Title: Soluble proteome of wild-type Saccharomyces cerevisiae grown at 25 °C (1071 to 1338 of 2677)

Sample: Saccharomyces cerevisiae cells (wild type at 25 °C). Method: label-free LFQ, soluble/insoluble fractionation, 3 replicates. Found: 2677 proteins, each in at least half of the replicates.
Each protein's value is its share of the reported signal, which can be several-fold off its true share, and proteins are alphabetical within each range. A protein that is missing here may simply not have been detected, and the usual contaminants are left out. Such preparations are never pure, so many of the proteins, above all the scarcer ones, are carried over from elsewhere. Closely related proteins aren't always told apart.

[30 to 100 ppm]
{"gene": "ADE8", "name": "Phosphoribosylglycinamide formyltransferase", "annotated in": ""}
{"gene": "ADH4", "name": "Alcohol dehydrogenase 4", "annotated in": "mitochondrion"}
{"gene": "AGE2", "name": "ADP-ribosylation factor GTPase-activating protein effector protein 2", "annotated in": "cytoplasm and Golgi"}
{"gene": "AIM17", "name": "Probable oxidoreductase AIM17", "annotated in": "mitochondrion"}
{"gene": "AIM2", "name": "Protein AIM2", "annotated in": "cytoplasm"}
{"gene": "AIM21", "name": "Altered inheritance of mitochondria protein 21", "annotated in": "cytoplasm and cytoskeleton"}
{"gene": "ALY1", "name": "Arrestin-related trafficking adapter 6", "annotated in": "cytoplasm"}
{"gene": "ARD1", "name": "N-terminal acetyltransferase A complex catalytic subunit ARD1", "annotated in": "cytoplasm"}
{"gene": "ARP4", "name": "Actin-related protein 4", "annotated in": "nucleus"}
{"gene": "ARP5", "name": "Actin-related protein 5", "annotated in": "nucleus"}
{"gene": "ATP11", "name": "Protein ATP11, mitochondrial", "annotated in": "mitochondrion"}
{"gene": "ATP4", "name": "ATP synthase subunit 4, mitochondrial", "annotated in": "mitochondrion"}
{"gene": "AVL9", "name": "Late secretory pathway protein AVL9", "annotated in": "cytoplasm"}
{"gene": "BET3", "name": "Trafficking protein particle complex subunit BET3", "annotated in": "Golgi and endoplasmic reticulum"}
{"gene": "BNA6", "name": "Nicotinate-nucleotide pyrophosphorylase [carboxylating]", "annotated in": "cytoplasm and nucleus"}
{"gene": "BNA7", "name": "Kynurenine formamidase", "annotated in": ""}
{"gene": "BNI1", "name": "Protein BNI1", "annotated in": "cell membrane and cell projection"}
{"gene": "BRE5", "name": "UBP3-associated protein BRE5", "annotated in": ""}
{"gene": "CAF120", "name": "CCR4-NOT transcriptional complex subunit CAF120", "annotated in": "cytoplasm and nucleus"}
{"gene": "CAF16", "name": "CCR4-associated factor 16", "annotated in": "cytoplasm and nucleus"}
{"gene": "CBC2", "name": "Nuclear cap-binding protein subunit 2", "annotated in": "nucleus and cytoplasm"}
{"gene": "CCR4", "name": "CCR4-Not complex 3'-5'-exoribonuclease subunit Ccr4", "annotated in": "cytoplasm and nucleus"}
{"gene": "CDC21", "name": "Thymidylate synthase", "annotated in": "nucleus"}
{"gene": "CDC31", "name": "Cell division control protein 31", "annotated in": "nucleus and cytoplasm"}
{"gene": "CDC39", "name": "General negative regulator of transcription subunit 1", "annotated in": "cytoplasm and nucleus"}
{"gene": "CDC73", "name": "Cell division control protein 73", "annotated in": "nucleus and nucleoplasm"}
{"gene": "CEG1", "name": "mRNA-capping enzyme subunit alpha", "annotated in": "nucleus"}
{"gene": "CGI121", "name": "EKC/KEOPS complex subunit CGI121", "annotated in": "nucleus and chromosome"}
{"gene": "CIS3", "name": "Cell wall mannoprotein CIS3", "annotated in": "secreted and cell wall"}
{"gene": "CKB2", "name": "Casein kinase II subunit beta'", "annotated in": ""}
{"gene": "CKI1", "name": "Choline kinase", "annotated in": "cytoplasm"}
{"gene": "CMP2", "name": "Serine/threonine-protein phosphatase 2B catalytic subunit A2", "annotated in": ""}
{"gene": "CNS1", "name": "Hsp70/Hsp90 co-chaperone CNS1", "annotated in": "cytoplasm"}
{"gene": "CSR1", "name": "Phosphatidylinositol transfer protein CSR1", "annotated in": "cytoplasm and microsome"}
{"gene": "CYM1", "name": "Presequence protease, mitochondrial", "annotated in": "mitochondrion"}
{"gene": "DAP1", "name": "Damage response protein 1", "annotated in": ""}
{"gene": "DCP1", "name": "mRNA-decapping enzyme subunit 1", "annotated in": "cytoplasm and p-body"}
{"gene": "DET1", "name": "Broad-range acid phosphatase DET1", "annotated in": "cytoplasm and nucleus"}
{"gene": "DIM1", "name": "Dimethyladenosine transferase", "annotated in": "cytoplasm and nucleus"}
{"gene": "DNM1", "name": "Dynamin-related protein DNM1", "annotated in": "mitochondrion"}
{"gene": "DOG2/DOG1", "name": "2-deoxyglucose-6-phosphate phosphatase 2", "annotated in": ""}
{"gene": "DOM34", "name": "Protein DOM34", "annotated in": "cytoplasm"}
{"gene": "DPM1", "name": "Dolichol-phosphate mannosyltransferase", "annotated in": "endoplasmic reticulum"}
{"gene": "DSD1", "name": "D-serine dehydratase", "annotated in": ""}
{"gene": "DUS1", "name": "tRNA-dihydrouridine(16/17) synthase [NAD(P)(+)]", "annotated in": ""}
{"gene": "ECM16", "name": "Probable ATP-dependent RNA helicase DHR1", "annotated in": "nucleus and nucleolus"}
{"gene": "EFM1", "name": "Protein-lysine N-methyltransferase EFM1", "annotated in": "cytoplasm"}
{"gene": "EFM4", "name": "Protein-lysine N-methyltransferase EFM4", "annotated in": "cytoplasm"}
{"gene": "EHD3", "name": "Small ribosomal subunit protein mS47", "annotated in": "mitochondrion"}
{"gene": "EHT1", "name": "Medium-chain fatty acid ethyl ester synthase/esterase 2", "annotated in": ""}
{"gene": "ELP3", "name": "Elongator complex protein 3", "annotated in": "cytoplasm and nucleus"}
{"gene": "ENT5", "name": "Epsin-5", "annotated in": "cytoplasm and endosome membrane"}
{"gene": "ERG1", "name": "Squalene epoxidase ERG1", "annotated in": "microsome membrane and endoplasmic reticulum"}
{"gene": "ERG27", "name": "3-keto-steroid reductase ERG27", "annotated in": "endoplasmic reticulum and lipid droplet"}
{"gene": "ESF2", "name": "Pre-rRNA-processing protein ESF2", "annotated in": "nucleus and nucleolus"}
{"gene": "FKS1", "name": "1,3-beta-glucan synthase component FKS1", "annotated in": "mitochondrion and cell membrane"}
{"gene": "FPR4", "name": "FK506-binding protein 4", "annotated in": "nucleus"}
{"gene": "FRE7", "name": "Ferric/cupric reductase transmembrane component 7", "annotated in": "cell membrane"}
{"gene": "GAD1", "name": "Glutamate decarboxylase", "annotated in": ""}
{"gene": "GCD2", "name": "Translation initiation factor eIF2B subunit delta", "annotated in": "cytoplasm and cytosol"}
{"gene": "GCN3", "name": "Translation initiation factor eIF2B subunit alpha", "annotated in": "cytoplasm and cytosol"}
{"gene": "GIR2", "name": "Protein GIR2", "annotated in": ""}
{"gene": "GLC8", "name": "Protein GLC8", "annotated in": ""}
{"gene": "GLO3", "name": "ADP-ribosylation factor GTPase-activating protein GLO3", "annotated in": "Golgi"}
{"gene": "HBS1", "name": "Elongation factor 1 alpha-like protein", "annotated in": "cytoplasm"}
{"gene": "HEK2", "name": "Heterogeneous nuclear rnp K-like protein 2", "annotated in": "cytoplasm and p-body"}
{"gene": "HEM13", "name": "Oxygen-dependent coproporphyrinogen-III oxidase", "annotated in": "cytoplasm"}
{"gene": "HEM4", "name": "Uroporphyrinogen-III synthase", "annotated in": ""}
{"gene": "HIS5", "name": "Histidinol-phosphate aminotransferase", "annotated in": ""}
{"gene": "HTL1", "name": "High temperature lethal protein 1", "annotated in": "nucleus"}
{"gene": "HTZ1", "name": "Histone H2A.Z", "annotated in": "nucleus and chromosome"}
{"gene": "HUB1", "name": "Ubiquitin-like modifier HUB1", "annotated in": ""}
{"gene": "IES1", "name": "Ino eighty subunit 1", "annotated in": "nucleus"}
{"gene": "IMH1", "name": "Golgin IMH1", "annotated in": "cytoplasm and Golgi"}
{"gene": "IOC2", "name": "ISWI one complex protein 2", "annotated in": "nucleus"}
{"gene": "IRC24", "name": "Benzil reductase ((S)-benzoin forming) IRC24", "annotated in": ""}
{"gene": "ISD11", "name": "Protein ISD11", "annotated in": "mitochondrion"}
{"gene": "IVY1", "name": "Protein IVY1", "annotated in": "vacuole"}
{"gene": "IXR1", "name": "Intrastrand cross-link recognition protein", "annotated in": "nucleus"}
{"gene": "KCC4", "name": "Probable serine/threonine-protein kinase KCC4", "annotated in": "bud neck"}
{"gene": "KEL1", "name": "Kelch repeat-containing protein 1", "annotated in": ""}
{"gene": "KEL3", "name": "Kelch repeat-containing protein 3", "annotated in": ""}
{"gene": "KRE6", "name": "Beta-glucan synthesis-associated protein KRE6", "annotated in": "Golgi"}
{"gene": "KRR1", "name": "KRR1 small subunit processome component", "annotated in": "nucleus and nucleolus"}
{"gene": "KTI12", "name": "Protein KTI12", "annotated in": "cytoplasm and nucleus"}
{"gene": "LCB2", "name": "Serine palmitoyltransferase 2", "annotated in": "cytoplasm and endoplasmic reticulum"}
{"gene": "LIP5", "name": "Lipoyl synthase, mitochondrial", "annotated in": "mitochondrion"}
{"gene": "LRO1", "name": "Phospholipid:diacylglycerol acyltransferase", "annotated in": "endoplasmic reticulum and nucleus"}
{"gene": "LSB5", "name": "LAS seventeen-binding protein 5", "annotated in": "cytoplasm and cell cortex"}
{"gene": "LSM4", "name": "LSM complex subunit LSM4", "annotated in": "nucleus and cytoplasm"}
{"gene": "LSM7", "name": "LSM complex subunit LSM7", "annotated in": "nucleus and nucleolus"}
{"gene": "MAK5", "name": "ATP-dependent RNA helicase MAK5", "annotated in": "nucleus and nucleolus"}
{"gene": "MAS2", "name": "Mitochondrial-processing peptidase subunit alpha", "annotated in": "mitochondrion"}
{"gene": "MCM2", "name": "DNA replication licensing factor MCM2", "annotated in": "nucleus"}
{"gene": "MCM7", "name": "DNA replication licensing factor MCM7", "annotated in": "cytoplasm and nucleus"}
{"gene": "MEF1", "name": "Elongation factor G, mitochondrial", "annotated in": "mitochondrion"}
{"gene": "MET12", "name": "Methylenetetrahydrofolate reductase 1", "annotated in": ""}
{"gene": "MEX67", "name": "mRNA export factor MEX67", "annotated in": "nucleus and cytoplasm"}
{"gene": "MIA40", "name": "Mitochondrial intermembrane space import and assembly protein 40", "annotated in": "mitochondrion"}
{"gene": "MIR1", "name": "Mitochondrial phosphate carrier protein", "annotated in": "mitochondrion"}
{"gene": "MLF3", "name": "Protein MLF3", "annotated in": "cytoplasm"}
{"gene": "MRH1", "name": "Protein MRH1", "annotated in": "cell membrane and mitochondrion"}
{"gene": "MRP1", "name": "Small ribosomal subunit protein mS43", "annotated in": "mitochondrion"}
{"gene": "MRPL13", "name": "Large ribosomal subunit protein mL50", "annotated in": "mitochondrion"}
{"gene": "MRPL40", "name": "Large ribosomal subunit protein uL24m", "annotated in": "mitochondrion"}
{"gene": "MRS6", "name": "Rab proteins geranylgeranyltransferase component A", "annotated in": ""}
{"gene": "MTD1", "name": "Methylenetetrahydrofolate dehydrogenase [NAD(+)]", "annotated in": "cytoplasm and nucleus"}
{"gene": "MTR3", "name": "Exosome complex component MTR3", "annotated in": "cytoplasm and nucleus"}
{"gene": "MYO2", "name": "Myosin-2", "annotated in": "bud neck and bud tip"}
{"gene": "NAB2", "name": "Nuclear polyadenylated RNA-binding protein NAB2", "annotated in": "nucleus and cytoplasm"}
{"gene": "NAB3", "name": "Nuclear polyadenylated RNA-binding protein 3", "annotated in": "nucleus and nucleoplasm"}
{"gene": "NAT5", "name": "N-alpha-acetyltransferase NAT5", "annotated in": "cytoplasm"}
{"gene": "NBA1", "name": "Protein NBA1", "annotated in": "bud neck and cytoplasm"}
{"gene": "NCB2", "name": "Negative cofactor 2 complex subunit beta", "annotated in": "nucleus"}
{"gene": "NET1", "name": "Nucleolar protein NET1", "annotated in": "nucleus and nucleolus"}
{"gene": "NFS1", "name": "Cysteine desulfurase, mitochondrial", "annotated in": "mitochondrion"}
{"gene": "NNT1", "name": "Protein N-terminal and lysine N-methyltransferase EFM7", "annotated in": "cytoplasm"}
{"gene": "NOP53", "name": "Ribosome biogenesis protein NOP53", "annotated in": "nucleus and nucleolus"}
{"gene": "NOP8", "name": "60S ribosome subunit biogenesis protein NOP8", "annotated in": "nucleus and nucleolus"}
{"gene": "NOT3", "name": "General negative regulator of transcription subunit 3", "annotated in": "cytoplasm and nucleus"}
{"gene": "NOT5", "name": "General negative regulator of transcription subunit 5", "annotated in": "cytoplasm and nucleus"}
{"gene": "NPL4", "name": "Nuclear protein localization protein 4", "annotated in": "cytoplasm and perinuclear region"}
{"gene": "NPL6", "name": "Chromatin structure-remodeling complex subunit RSC7", "annotated in": "nucleus"}
{"gene": "NRD1", "name": "Protein NRD1", "annotated in": "nucleus"}
{"gene": "NTH1", "name": "Cytosolic neutral trehalase", "annotated in": "cytoplasm"}
{"gene": "NUP1", "name": "Nucleoporin NUP1", "annotated in": "nucleus and nuclear pore complex"}
{"gene": "NUP145", "name": "Nucleoporin NUP145", "annotated in": "nucleus and nuclear pore complex"}
{"gene": "NUP60", "name": "Nucleoporin NUP60", "annotated in": "nucleus and nuclear pore complex"}
{"gene": "OSH7", "name": "Oxysterol-binding protein homolog 7", "annotated in": "cytoplasm and cell membrane"}
{"gene": "OTU1", "name": "Ubiquitin thioesterase OTU1", "annotated in": "cytoplasm and nucleus"}
{"gene": "OTU2", "name": "OTU domain-containing protein 2", "annotated in": ""}
{"gene": "PAM1", "name": "Protein PAM1", "annotated in": ""}
{"gene": "PBA1", "name": "Proteasome chaperone 1", "annotated in": "cytoplasm"}
{"gene": "PBI2", "name": "Protease B inhibitor 2", "annotated in": "cytoplasm"}
{"gene": "PBP4", "name": "Protein PBP4", "annotated in": "cytoplasm and nucleus"}
{"gene": "PBY1", "name": "Probable tubulin--tyrosine ligase PBY1", "annotated in": "cytoplasm and p-body"}
{"gene": "PET9", "name": "ADP,ATP carrier protein 2", "annotated in": "mitochondrion"}
{"gene": "PHM7", "name": "Phosphate metabolism protein 7", "annotated in": "cell membrane"}
{"gene": "PIM1", "name": "Lon protease homolog, mitochondrial", "annotated in": "mitochondrion"}
{"gene": "PIN4", "name": "RNA-binding protein PIN4", "annotated in": "cytoplasm"}
{"gene": "PIS1", "name": "CDP-diacylglycerol--inositol 3-phosphatidyltransferase", "annotated in": "microsome membrane and endoplasmic reticulum"}
{"gene": "PLP2", "name": "Phosducin-like protein 2", "annotated in": "cytoplasm"}
{"gene": "PMU1", "name": "Probable phosphoglycerate mutase PMU1", "annotated in": "cytoplasm and nucleus"}
{"gene": "POL12", "name": "DNA polymerase alpha subunit B", "annotated in": "nucleus"}
{"gene": "PPM1", "name": "Leucine carboxyl methyltransferase 1", "annotated in": ""}
{"gene": "PRC1", "name": "Carboxypeptidase Y", "annotated in": "vacuole"}
{"gene": "PRE4", "name": "Proteasome subunit beta type-7", "annotated in": "cytoplasm and nucleus"}
{"gene": "PTC3", "name": "Protein phosphatase 2C homolog 3", "annotated in": "cytoplasm and nucleus"}
{"gene": "RBK1", "name": "Ribokinase", "annotated in": "cytoplasm and nucleus"}
{"gene": "RCK2", "name": "Serine/threonine-protein kinase RCK2", "annotated in": "cytoplasm"}
{"gene": "REB1", "name": "DNA-binding protein REB1", "annotated in": "nucleus"}
{"gene": "RET2", "name": "Coatomer subunit delta", "annotated in": "cytoplasm and Golgi"}
{"gene": "REX2", "name": "Oligoribonuclease, mitochondrial", "annotated in": "mitochondrion"}
{"gene": "RFC3", "name": "Replication factor C subunit 3", "annotated in": "nucleus"}
{"gene": "RHO3", "name": "GTP-binding protein RHO3", "annotated in": "cell membrane"}
{"gene": "RIO1", "name": "Serine/threonine-protein kinase RIO1", "annotated in": "cytoplasm"}
{"gene": "RIX7", "name": "Ribosome biogenesis ATPase RIX7", "annotated in": "nucleus and nucleolus"}
{"gene": "RLP24", "name": "Ribosome biogenesis protein RLP24", "annotated in": "cytoplasm and nucleus"}
{"gene": "RNA14", "name": "mRNA 3'-end-processing protein RNA14", "annotated in": "nucleus and cytoplasm"}
{"gene": "ROK1", "name": "ATP-dependent RNA helicase ROK1", "annotated in": "nucleus and nucleolus"}
{"gene": "RPB5", "name": "DNA-directed RNA polymerases I, II, and III subunit RPABC1", "annotated in": "nucleus"}
{"gene": "RPC37", "name": "DNA-directed RNA polymerase III subunit RPC5", "annotated in": "nucleus"}
{"gene": "RPC53", "name": "DNA-directed RNA polymerase III subunit RPC4", "annotated in": "nucleus"}
{"gene": "RPC82", "name": "DNA-directed RNA polymerase III subunit RPC3", "annotated in": "cytoplasm and nucleus"}
{"gene": "RPF1", "name": "Ribosome production factor 1", "annotated in": "nucleus and nucleolus"}
{"gene": "RPO31", "name": "DNA-directed RNA polymerase III subunit RPC1", "annotated in": "nucleus"}
{"gene": "RQC2", "name": "Ribosome quality control complex subunit 2", "annotated in": "cytoplasm"}
{"gene": "RRP4", "name": "Exosome complex component RRP4", "annotated in": "cytoplasm and nucleus"}
{"gene": "RRP40", "name": "Exosome complex component RRP40", "annotated in": "cytoplasm and nucleus"}
{"gene": "RRP43", "name": "Exosome complex component RRP43", "annotated in": "cytoplasm and nucleus"}
{"gene": "RRP46", "name": "Exosome complex component RRP46", "annotated in": "cytoplasm and nucleus"}
{"gene": "RRP6", "name": "Exosome complex exonuclease RRP6", "annotated in": "nucleus and nucleolus"}
{"gene": "RSA3", "name": "Ribosome assembly protein 3", "annotated in": "nucleus and nucleolus"}
{"gene": "RSA4", "name": "Ribosome assembly protein 4", "annotated in": "nucleus and nucleolus"}
{"gene": "RSC9", "name": "Chromatin structure-remodeling complex subunit RSC9", "annotated in": "nucleus"}
{"gene": "RUD3", "name": "GRIP domain-containing protein RUD3", "annotated in": "Golgi"}
{"gene": "SCH9", "name": "Serine/threonine-protein kinase SCH9", "annotated in": ""}
{"gene": "SCW10", "name": "Probable family 17 glucosidase SCW10", "annotated in": "secreted and cell wall"}
{"gene": "SDA1", "name": "Protein SDA1", "annotated in": "nucleus and nucleolus"}
{"gene": "SDH2", "name": "Succinate dehydrogenase [ubiquinone] iron-sulfur subunit, mitochondrial", "annotated in": "mitochondrion"}
{"gene": "SEC16", "name": "COPII coat assembly protein SEC16", "annotated in": "endoplasmic reticulum"}
{"gene": "SEC7", "name": "ADP-ribosylation factor guanine nucleotide-exchange factor SEC7", "annotated in": "cytoplasm and Golgi"}
{"gene": "SEH1", "name": "Nucleoporin SEH1", "annotated in": "nucleus and nuclear pore complex"}
{"gene": "SER3", "name": "D-3-phosphoglycerate dehydrogenase 1", "annotated in": ""}
{"gene": "SHE3", "name": "SWI5-dependent HO expression protein 3", "annotated in": "endoplasmic reticulum"}
{"gene": "SLY1", "name": "Protein SLY1", "annotated in": "cytoplasm and membrane"}
{"gene": "SMI1", "name": "Cell wall assembly regulator SMI1", "annotated in": "nucleus"}
{"gene": "SMM1", "name": "tRNA-dihydrouridine(20) synthase [NAD(P)+]", "annotated in": "cytoplasm and nucleus"}
{"gene": "SMX2", "name": "Small nuclear ribonucleoprotein G", "annotated in": "nucleus and cytoplasm"}
{"gene": "SMY2", "name": "Protein SMY2", "annotated in": "cytoplasm"}
{"gene": "SOF1", "name": "Protein SOF1", "annotated in": "nucleus and nucleolus"}
{"gene": "SPA2", "name": "Protein SPA2", "annotated in": "cell tip"}
{"gene": "SPC110", "name": "Spindle pole body component 110", "annotated in": "nucleus and cytoplasm"}
{"gene": "SPE2", "name": "S-adenosylmethionine decarboxylase proenzyme", "annotated in": ""}
{"gene": "SRP40", "name": "Suppressor protein SRP40", "annotated in": ""}
{"gene": "STH1", "name": "Nuclear protein STH1/NPS1", "annotated in": "nucleus"}
{"gene": "SUA5", "name": "Threonylcarbamoyl-AMP synthase", "annotated in": "cytoplasm and nucleus"}
{"gene": "SWA2", "name": "Auxilin-like clathrin uncoating factor SWA2", "annotated in": "cytoplasm and endoplasmic reticulum"}
{"gene": "SWD2", "name": "COMPASS component SWD2", "annotated in": "nucleus and chromosome"}
{"gene": "SWI5", "name": "Transcriptional factor SWI5", "annotated in": "nucleus and cytoplasm"}
{"gene": "SYH1", "name": "SMY2 homolog 2", "annotated in": "cytoplasm"}
{"gene": "SYO1", "name": "Synchronized import protein 1", "annotated in": "cytoplasm and nucleus"}
{"gene": "TAF14", "name": "Transcription initiation factor TFIID subunit 14", "annotated in": "nucleus"}
{"gene": "TAF5", "name": "SAGA complex/transcription factor TFIID complex subunit TAF5", "annotated in": "nucleus"}
{"gene": "TAN1", "name": "tRNA acetyltransferase TAN1", "annotated in": "cytoplasm and nucleus"}
{"gene": "TCD1", "name": "tRNA threonylcarbamoyladenosine dehydratase 1", "annotated in": "mitochondrion"}
{"gene": "TFA2", "name": "Transcription initiation factor IIE subunit beta", "annotated in": "nucleus"}
{"gene": "TFS1", "name": "Carboxypeptidase Y inhibitor", "annotated in": "cytoplasm"}
{"gene": "TMA16", "name": "Translation machinery-associated protein 16", "annotated in": "nucleus"}
{"gene": "TMA64", "name": "Translation machinery-associated protein 64", "annotated in": ""}
{"gene": "TOP1", "name": "DNA topoisomerase 1", "annotated in": "nucleus and nucleolus"}
{"gene": "TRM1", "name": "tRNA (guanine(26)-N(2))-dimethyltransferase, mitochondrial", "annotated in": "mitochondrion and nucleus"}
{"gene": "TRM44", "name": "tRNA (uracil-O(2)-)-methyltransferase", "annotated in": "cytoplasm"}
{"gene": "TRM5", "name": "tRNA (guanine(37)-N(1))-methyltransferase", "annotated in": "mitochondrion and nucleus"}
{"gene": "TRP4", "name": "Anthranilate phosphoribosyltransferase", "annotated in": ""}
{"gene": "TY2B-C", "name": "Transposon Ty2-C Gag-Pol polyprotein", "annotated in": "cytoplasm and nucleus"}
{"gene": "TYW3", "name": "tRNA wybutosine-synthesizing protein 3", "annotated in": ""}
{"gene": "UBA2", "name": "Ubiquitin-activating enzyme E1-like", "annotated in": "nucleus"}
{"gene": "UBP3", "name": "Ubiquitin carboxyl-terminal hydrolase 3", "annotated in": ""}
{"gene": "UBX4", "name": "UBX domain-containing protein 4", "annotated in": "nucleus and cytoplasm"}
{"gene": "UFD1", "name": "Ubiquitin fusion degradation protein 1", "annotated in": ""}
{"gene": "UIP4", "name": "ULP1-interacting protein 4", "annotated in": "endoplasmic reticulum and mitochondrion"}
{"gene": "UTH1", "name": "Probable secreted beta-glucosidase UTH1", "annotated in": "mitochondrion and secreted"}
{"gene": "UTP15", "name": "U3 small nucleolar RNA-associated protein 15", "annotated in": "nucleus and nucleolus"}
{"gene": "UTP18", "name": "U3 small nucleolar RNA-associated protein 18", "annotated in": "nucleus and nucleolus"}
{"gene": "VID30", "name": "GID complex subunit 1", "annotated in": "nucleus and cytoplasm"}
{"gene": "VPS21", "name": "Vacuolar protein sorting-associated protein 21", "annotated in": "endosome membrane and mitochondrion"}
{"gene": "VPS28", "name": "Vacuolar protein sorting-associated protein 28", "annotated in": "cytoplasm and endosome"}
{"gene": "VPS29", "name": "Vacuolar protein sorting-associated protein 29", "annotated in": ""}
{"gene": "VPS4", "name": "Vacuolar protein sorting-associated protein 4", "annotated in": "endosome membrane"}
{"gene": "VRP1", "name": "Verprolin", "annotated in": "cytoplasm and cytoskeleton"}
{"gene": "YBL055C", "name": "Deoxyribonuclease Tat-D", "annotated in": "cytoplasm"}
{"gene": "YBR053C", "name": "Uncharacterized protein YBR053C", "annotated in": ""}
{"gene": "YCR090C", "name": "UPF0587 protein YCR090C", "annotated in": ""}
{"gene": "YIL002W-A", "name": "Uncharacterized protein YIL002W-A", "annotated in": ""}
{"gene": "YJL068C", "name": "S-formylglutathione hydrolase", "annotated in": "cytoplasm"}
{"gene": "YLR118C", "name": "Acyl-protein thioesterase 1", "annotated in": "cytoplasm and nucleus"}
{"gene": "YLR287C", "name": "Uncharacterized protein YLR287C", "annotated in": "cytoplasm"}
{"gene": "YML079W", "name": "Uncharacterized protein YML079W", "annotated in": ""}
{"gene": "YML131W", "name": "Uncharacterized membrane protein YML131W", "annotated in": "membrane"}
{"gene": "YML6", "name": "Large ribosomal subunit protein uL4m", "annotated in": "mitochondrion"}
{"gene": "YMR090W", "name": "UPF0659 protein YMR090W", "annotated in": "cytoplasm"}
{"gene": "YMR295C", "name": "Uncharacterized protein YMR295C", "annotated in": ""}
{"gene": "YPR148C", "name": "Uncharacterized protein YPR148C", "annotated in": "cytoplasm"}
{"gene": "YPR172W", "name": "Pyridoxamine 5'-phosphate oxidase homolog", "annotated in": "cytoplasm and nucleus"}
{"gene": "YPT1", "name": "GTP-binding protein YPT1", "annotated in": "endoplasmic reticulum and Golgi"}
{"gene": "YPT31", "name": "GTP-binding protein YPT31/YPT8", "annotated in": "Golgi"}
{"gene": "YPT52", "name": "GTP-binding protein YPT52", "annotated in": "cell membrane and endoplasmic reticulum"}
{"gene": "YPT7", "name": "Ypt/Rab-type GTPase YPT7", "annotated in": "late endosome and vacuole"}
{"gene": "YUH1", "name": "Ubiquitin carboxyl-terminal hydrolase YUH1", "annotated in": ""}
{"gene": "YVH1", "name": "Tyrosine-protein phosphatase YVH1", "annotated in": ""}
{"gene": "ZRT3", "name": "Zinc-regulated transporter 3", "annotated in": "vacuole"}

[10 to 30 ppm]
{"symbol": "ABZ2", "description": "Aminodeoxychorismate lyase", "annotated in": "cytoplasm"}
{"symbol": "BUD20", "description": "Bud site selection protein 20", "annotated in": "nucleus and cytoplasm"}
{"symbol": "CDC55", "description": "Protein phosphatase PP2A regulatory subunit B", "annotated in": ""}
{"symbol": "DPH2", "description": "2-(3-amino-3-carboxypropyl)histidine synthase subunit 2", "annotated in": "cytoplasm"}
{"symbol": "HHO1", "description": "Histone H1", "annotated in": "nucleus and chromosome"}
{"symbol": "LTP1", "description": "Low molecular weight phosphotyrosine protein phosphatase", "annotated in": "cytoplasm"}
{"symbol": "MIX23", "description": "Mitochondrial intermembrane space cysteine motif-containing protein MIX23", "annotated in": "mitochondrion"}
{"symbol": "NBP2", "description": "NAP1-binding protein 2", "annotated in": "cytoplasm"}
{"symbol": "NSA2", "description": "Ribosome biogenesis protein NSA2", "annotated in": "nucleus and nucleolus"}
{"symbol": "PCC1", "description": "EKC/KEOPS complex subunit PCC1", "annotated in": "nucleus and chromosome"}
{"symbol": "PNO1", "description": "Pre-rRNA-processing protein PNO1", "annotated in": "cytoplasm and nucleus"}
{"symbol": "RET3", "description": "Coatomer subunit zeta", "annotated in": "cytoplasm and Golgi"}
{"symbol": "RFC2", "description": "Replication factor C subunit 2", "annotated in": "nucleus"}
{"symbol": "TAF1", "description": "Transcription initiation factor TFIID subunit 1", "annotated in": "nucleus"}
{"symbol": "TRL1", "description": "tRNA ligase", "annotated in": ""}
{"symbol": "YPL067C", "description": "Uncharacterized protein YPL067C", "annotated in": "cytoplasm"}